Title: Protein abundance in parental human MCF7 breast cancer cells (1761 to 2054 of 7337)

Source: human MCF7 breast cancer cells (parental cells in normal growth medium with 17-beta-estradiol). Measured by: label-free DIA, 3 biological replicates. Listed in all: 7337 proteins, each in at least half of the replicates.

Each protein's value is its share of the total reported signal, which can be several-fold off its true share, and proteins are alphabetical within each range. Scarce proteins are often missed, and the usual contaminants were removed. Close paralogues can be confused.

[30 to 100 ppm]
gene_name,description
AAAS,Aladin
AASDHPPT,L-aminoadipate-semialdehyde dehydrogenase-phosphopantetheinyl transferase
ABHD10,"Palmitoyl-protein thioesterase ABHD10, mitochondrial"
ADSL,Adenylosuccinate lyase
ADSS2,Adenylosuccinate synthetase isozyme 2
AGR2,Anterior gradient protein 2 homolog
AKAP1,"A-kinase anchor protein 1, mitochondrial"
ALDH3A2,Aldehyde dehydrogenase family 3 member A2
AP1S1,AP-1 complex subunit sigma-1A
AP3M1,AP-3 complex subunit mu-1
APOE,Apolipoprotein E
APOO,MICOS complex subunit MIC26
AQR,RNA helicase aquarius
ARHGEF2,Rho guanine nucleotide exchange factor 2
ASPSCR1,Tether containing UBX domain for GLUT4
ATG3,Ubiquitin-like-conjugating enzyme ATG3
ATG4B,Cysteine protease ATG4B
ATG7,Ubiquitin-like modifier-activating enzyme ATG7
ATL3,Atlastin-3
ATP13A1,Endoplasmic reticulum transmembrane helix translocase
ATP1B3,Sodium/potassium-transporting ATPase subunit beta-3
BMS1,Ribosome biogenesis protein BMS1 homolog
BPNT1,"3'(2'),5'-bisphosphate nucleotidase 1"
BRIP1,Fanconi anemia group J protein
C11orf98,Uncharacterized protein C11orf98
C12orf57,Protein C10
CA12,Carbonic anhydrase 12
CARM1,Histone-arginine methyltransferase CARM1
CCDC124,Coiled-coil domain-containing protein 124
CCDC51,Mitochondrial potassium channel
CCDC86,Coiled-coil domain-containing protein 86
CEBPZ,CCAAT/enhancer-binding protein zeta
CFAP20,Cilia- and flagella-associated protein 20
CFDP1,Craniofacial development protein 1
CHMP1A,Charged multivesicular body protein 1a
CHMP3,Charged multivesicular body protein 3
CHMP5,Charged multivesicular body protein 5
CMC2,COX assembly mitochondrial protein 2 homolog
CMSS1,Protein CMSS1
COIL,Coilin
COMMD2,COMM domain-containing protein 2
COX20,"Cytochrome c oxidase assembly protein COX20, mitochondrial"
COX7A2L,"Cytochrome c oxidase subunit 7A2-like, mitochondrial"
CPSF1,Cleavage and polyadenylation specificity factor subunit 1
CPSF2,Cleavage and polyadenylation specificity factor subunit 2
CSNK2A1,Casein kinase II subunit alpha
CSNK2A2,Casein kinase II subunit alpha'
CSTF3,Cleavage stimulation factor subunit 3
CUL1,Cullin-1
CUL2,Cullin-2
CUL3,Cullin-3
CYB5A,Cytochrome b5
CYB5R1,NADH-cytochrome b5 reductase 1
DAP3,Small ribosomal subunit protein mS29
DCTN3,Dynactin subunit 3
DCUN1D1,DCN1-like protein 1
DDRGK1,DDRGK domain-containing protein 1
DDX50,ATP-dependent RNA helicase DDX50
DDX56,Probable ATP-dependent RNA helicase DDX56
DHX36,ATP-dependent DNA/RNA helicase DHX36
DHX37,Probable ATP-dependent RNA helicase DHX37
DIMT1,Dimethyladenosine transferase
DIS3,Exosome complex exonuclease RRP44
DKC1,H/ACA ribonucleoprotein complex subunit DKC1
DNAJA3,"DnaJ homolog subfamily A member 3, mitochondrial"
DPYSL2,Dihydropyrimidinase-related protein 2
EBNA1BP2,Probable rRNA-processing protein EBP2
EHD4,EH domain-containing protein 4
EMC2,ER membrane protein complex subunit 2
EPHX1,Epoxide hydrolase 1
ERAL1,"GTPase Era, mitochondrial"
ERLIN2,Erlin-2
ERMP1,Endoplasmic reticulum metallopeptidase 1
ERO1A,ERO1-like protein alpha
ESRP1,Epithelial splicing regulatory protein 1
EXOSC10,Exosome complex component 10
EXOSC6,Exosome complex component MTR3
EXOSC8,Exosome complex component RRP43
FAH,Fumarylacetoacetase
FBXO22,F-box only protein 22
FECH,"Ferrochelatase, mitochondrial"
FKBP15,FK506-binding protein 15
FTH1,Ferritin heavy chain
GAPVD1,GTPase-activating protein and VPS9 domain-containing protein 1
GATAD2B,Transcriptional repressor p66-beta
GDI1,Rab GDP dissociation inhibitor alpha
GID8,Glucose-induced degradation protein 8 homolog
GLS,"Glutaminase kidney isoform, mitochondrial"
GNL2,Nucleolar GTP-binding protein 2
GNL3,Guanine nucleotide-binding protein-like 3
GOLPH3,Golgi phosphoprotein 3
GORASP2,Golgi reassembly-stacking protein 2
GPHN,Gephyrin
GPKOW,G-patch domain and KOW motifs-containing protein
GRK2,Beta-adrenergic receptor kinase 1
GSN,Gelsolin
GSTZ1,Maleylacetoacetate isomerase
GTF3C1,General transcription factor 3C polypeptide 1
GTF3C2,General transcription factor 3C polypeptide 2
HCCS,Holocytochrome c-type synthase
HDAC2,Histone deacetylase 2
HNMT,Histamine N-methyltransferase
HPDL,4-hydroxyphenylpyruvate dioxygenase-like protein
HSDL1,Inactive hydroxysteroid dehydrogenase-like protein 1
HTRA2,"Serine protease HTRA2, mitochondrial"
ICE1,Little elongation complex subunit 1
IFI30,Gamma-interferon-inducible lysosomal thiol reductase
INTS2,Integrator complex subunit 2
ITPA,Inosine triphosphate pyrophosphatase
KIF2A,Kinesin-like protein KIF2A
KPNA1,Importin subunit alpha-5
KPNA4,Importin subunit alpha-3
LACTB2,Endoribonuclease LACTB2
LAMTOR3,Ragulator complex protein LAMTOR3
LANCL1,Glutathione S-transferase LANCL1
LARP4,La-related protein 4
LAS1L,Ribosomal biogenesis protein LAS1L
LBR,Delta(14)-sterol reductase LBR
LIN7C,Protein lin-7 homolog C
LNPEP,Leucyl-cystinyl aminopeptidase
LSM14B,Protein LSM14 homolog B
MAD2L1,Mitotic spindle assembly checkpoint protein MAD2A
MAGOHB,Protein mago nashi homolog 2
MAIP1,"m-AAA protease-interacting protein 1, mitochondrial"
MAP2K2,Dual specificity mitogen-activated protein kinase kinase 2
MAU2,MAU2 chromatid cohesion factor homolog
MBOAT7,Membrane-bound acylglycerophosphatidylinositol O-acyltransferase MBOAT7
METAP1,Methionine aminopeptidase 1
METTL1,tRNA (guanine-N(7)-)-methyltransferase
MGMT,Methylated-DNA--protein-cysteine methyltransferase
MIX23,Protein MIX23
MORF4L2,Mortality factor 4-like protein 2
MPST,3-mercaptopyruvate sulfurtransferase
MRPL10,Large ribosomal subunit protein uL10m
MRPL15,Large ribosomal subunit protein uL15m
MRPL20,Large ribosomal subunit protein bL20m
MRPL3,Large ribosomal subunit protein uL3m
MRPL43,Large ribosomal subunit protein mL43
MRPL44,Large ribosomal subunit protein mL44
MRPL47,Large ribosomal subunit protein uL29m
MRPL50,Large ribosomal subunit protein mL50
MRPS10,Small ribosomal subunit protein uS10m
MRPS26,Small ribosomal subunit protein mS26
MRPS35,Small ribosomal subunit protein mS35
MRPS6,Small ribosomal subunit protein bS6m
MT-ATP6,ATP synthase F(0) complex subunit a
MTHFD1L,"Monofunctional C1-tetrahydrofolate synthase, mitochondrial"
MTX2,Metaxin-2
NAA10,N-alpha-acetyltransferase 10
NAA25,"N-alpha-acetyltransferase 25, NatB auxiliary subunit"
NAB2,NGFI-A-binding protein 2
NAPG,Gamma-soluble NSF attachment protein
NCAPD2,Condensin complex subunit 1
NCAPG,Condensin complex subunit 3
NCKAP1,Nck-associated protein 1
NCSTN,Nicastrin
NDRG3,Protein NDRG3
NDUFA12,NADH dehydrogenase [ubiquinone] 1 alpha subcomplex subunit 12
NDUFA2,NADH dehydrogenase [ubiquinone] 1 alpha subcomplex subunit 2
NDUFA7,NADH dehydrogenase [ubiquinone] 1 alpha subcomplex subunit 7
NDUFB8,"NADH dehydrogenase [ubiquinone] 1 beta subcomplex subunit 8, mitochondrial"
NENF,Neudesin
NFRKB,Nuclear factor related to kappa-B-binding protein
NHERF2,Na(+)/H(+) exchange regulatory cofactor NHE-RF2
NIF3L1,NIF3-like protein 1
NOB1,RNA-binding protein NOB1
NOL11,Nucleolar protein 11
NOL6,Nucleolar protein 6
NOL9,Polynucleotide 5'-hydroxyl-kinase NOL9
NOP53,Ribosome biogenesis protein NOP53
NSA2,Ribosome biogenesis protein NSA2 homolog
NSDHL,"Sterol-4-alpha-carboxylate 3-dehydrogenase, decarboxylating"
NSFL1C,NSFL1 cofactor p47
NT5C3A,Cytosolic 5'-nucleotidase 3A
NT5DC1,5'-nucleotidase domain-containing protein 1
NUCB2,Nucleobindin-2
NUMA1,Nuclear mitotic apparatus protein 1
NUP37,Nucleoporin Nup37
NUP62,Nuclear pore glycoprotein p62
NUP85,Nuclear pore complex protein Nup85
NUP98,Nuclear pore complex protein Nup98-Nup96
NXF1,Nuclear RNA export factor 1
OGT,UDP-N-acetylglucosamine--peptide N-acetylglucosaminyltransferase 110 kDa subunit
OSBP,Oxysterol-binding protein 1
OSTF1,Osteoclast-stimulating factor 1
OXCT1,"Succinyl-CoA:3-ketoacid coenzyme A transferase 1, mitochondrial"
PAM16,Mitochondrial import inner membrane translocase subunit TIM16
PCYT1A,Choline-phosphate cytidylyltransferase A
PDCD11,Protein RRP5 homolog
PDLIM5,PDZ and LIM domain protein 5
PHACTR2,Phosphatase and actin regulator 2
PIGS,GPI-anchor transamidase component PIGS
PIR,Pirin
PLOD3,Multifunctional procollagen lysine hydroxylase and glycosyltransferase LH3
POLR1E,DNA-directed RNA polymerase I subunit RPA49
POLR2L,"DNA-directed RNA polymerases I, II, and III subunit RPABC5"
POP1,Ribonucleases P/MRP protein subunit POP1
PPAN,Suppressor of SWI4 1 homolog
PPP1R12A,Protein phosphatase 1 regulatory subunit 12A
PPP2R2A,Serine/threonine-protein phosphatase 2A 55 kDa regulatory subunit B alpha isoform
PPP2R5E,Serine/threonine-protein phosphatase 2A 56 kDa regulatory subunit epsilon isoform
PPP3R1,Calcineurin subunit B type 1
PPP4R3A,Serine/threonine-protein phosphatase 4 regulatory subunit 3A
PRPF38B,Pre-mRNA-splicing factor 38B
PSIP1,PC4 and SFRS1-interacting protein
PSMF1,Proteasome inhibitor PI31 subunit
PTPN11,Tyrosine-protein phosphatase non-receptor type 11
PUM3,Pumilio homolog 3
PUS7,Pseudouridylate synthase 7 homolog
PYCR2,Pyrroline-5-carboxylate reductase 2
RAB3D,Ras-related protein Rab-3D
RAI14,Ankycorbin
RAP1GDS1,Rap1 GTPase-GDP dissociation stimulator 1
RBM42,RNA-binding protein 42
RFC4,Replication factor C subunit 4
RFC5,Replication factor C subunit 5
RHEB,GTP-binding protein Rheb
RHOD,Rho-related GTP-binding protein RhoD
RNF213,E3 ubiquitin-protein ligase RNF213
RPE,Ribulose-phosphate 3-epimerase
RPS6KB2,Ribosomal protein S6 kinase beta-2
RRBP1,Ribosome-binding protein 1
RRS1,Ribosome biogenesis regulatory protein homolog
RTF1,RNA polymerase-associated protein RTF1 homolog
RTKN,Rhotekin
RUFY1,RUN and FYVE domain-containing protein 1
S100A4,Protein S100-A4
SAFB2,Scaffold attachment factor B2
SAR1B,Small COPII coat GTPase SAR1B
SART1,U4/U6.U5 tri-snRNP-associated protein 1
SCARB2,Lysosome membrane protein 2
SCRIB,Protein scribble homolog
SCRN1,Secernin-1
SCYL2,SCY1-like protein 2
SEC23IP,SEC23-interacting protein
SEC62,Translocation protein SEC62
SF3A2,Splicing factor 3A subunit 2
SH3BP4,SH3 domain-binding protein 4
SH3GL1,Endophilin-A2
SLC27A4,Long-chain fatty acid transport protein 4
SLC4A1AP,Kanadaptin
SLX9,Ribosome biogenesis protein SLX9 homolog
SMC2,Structural maintenance of chromosomes protein 2
SNX17,Sorting nexin-17
SNX27,Sorting nexin-27
SPTBN2,"Spectrin beta chain, non-erythrocytic 2"
SPTLC1,Serine palmitoyltransferase 1
SRRM1,Serine/arginine repetitive matrix protein 1
STK26,Serine/threonine-protein kinase 26
STK39,STE20/SPS1-related proline-alanine-rich protein kinase
STX7,Syntaxin-7
SURF4,Surfeit locus protein 4
TACSTD2,Tumor-associated calcium signal transducer 2
TAMM41,"Phosphatidate cytidylyltransferase, mitochondrial"
TANC2,Protein TANC2
TARS2,"Threonine--tRNA ligase, mitochondrial"
TCAF1,TRPM8 channel-associated factor 1
TCEA1,Transcription elongation factor A protein 1
TECR,Very-long-chain enoyl-CoA reductase
TEX264,Testis-expressed protein 264
TFB2M,"Dimethyladenosine transferase 2, mitochondrial"
THOC3,THO complex subunit 3
THOC7,THO complex subunit 7
TIMM13,Mitochondrial import inner membrane translocase subunit Tim13
TJP2,Tight junction protein 2
TM9SF2,Transmembrane 9 superfamily member 2
TMEM33,Transmembrane protein 33
TNKS1BP1,182 kDa tankyrase-1-binding protein
TNPO2,Transportin-2
TP53I3,Quinone oxidoreductase PIG3
TPX2,Targeting protein for Xklp2
TRIP13,Pachytene checkpoint protein 2 homolog
TRIR,Telomerase RNA component interacting RNase
TRNT1,"CCA tRNA nucleotidyltransferase 1, mitochondrial"
TSNAX,Translin-associated protein X
TWF1,Twinfilin-1
UBFD1,Ubiquitin domain-containing protein UBFD1
UBQLN2,Ubiquilin-2
UCK2,Uridine-cytidine kinase 2
UHRF1,E3 ubiquitin-protein ligase UHRF1
UQCC2,Ubiquinol-cytochrome c reductase complex assembly factor 2
USP32,Ubiquitin carboxyl-terminal hydrolase 32
USP9X,Ubiquitin carboxyl-terminal hydrolase 9X
VMP1,Vacuole membrane protein 1
VPS33B,Vacuolar protein sorting-associated protein 33B
WBP2,WW domain-binding protein 2
WDR82,WD repeat-containing protein 82
WRNIP1,ATPase WRNIP1
YRDC,Threonylcarbamoyl-AMP synthase
ZC3H14,Zinc finger CCCH domain-containing protein 14
ZC3H15,Zinc finger CCCH domain-containing protein 15
ZFPL1,Zinc finger protein-like 1
ZPR1,Zinc finger protein ZPR1
ZYX,Zyxin